## Clostridioides difficile CD630_28190 Amino acid racemase

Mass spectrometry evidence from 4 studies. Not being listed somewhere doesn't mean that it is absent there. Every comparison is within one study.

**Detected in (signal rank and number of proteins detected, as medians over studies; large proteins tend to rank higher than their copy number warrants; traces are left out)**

cultured cells (Clostridioides difficile with Agathobacter rectalis)  no. 660 of 1700 (1 study)
cultured cells  no. 680 of 1600 (3 studies, 360 to 900)

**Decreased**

Clostridioides difficile 630 grown anaerobically in mGAM medium | co-culture with Agathobacter rectalis vs mono-culture | 2.4-fold (n=4)
spores of Clostridioides difficile 630 vs vegetative cells of Clostridioides difficile 630 grown in culture | spores vs vegetative cells | 1.8-fold (n=3)